## DHH (Desert hedgehog protein), Homo sapiens

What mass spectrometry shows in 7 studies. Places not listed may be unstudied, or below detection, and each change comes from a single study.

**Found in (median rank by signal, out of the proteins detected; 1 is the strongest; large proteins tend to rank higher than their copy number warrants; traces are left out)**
- midbrain organoids — no. 1600 of 6300 (1 study)
- temporal artery — no. 2300 of 4200 (1 study)
- sperm — no. 2900 of 6800 (2 studies, 2800 to 3100)
- occipital artery — no. 2300 of 4200 (1 study)
- colorectal tumor — no. 5100 of 10000 (1 study)

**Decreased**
- in vitro differentiated human SGBS adipocytes; 10 µM TBBPS vs DMSO (8 days): 2.1× (n=4)

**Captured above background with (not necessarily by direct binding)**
- human cerebrospinal fluid peptides in the flow-through of mixed-mode anion exchange glycopeptide enrichment; nanoparticle set A enrichment vs no nanoparticles: quantified only in Nanoparticle A (n=2)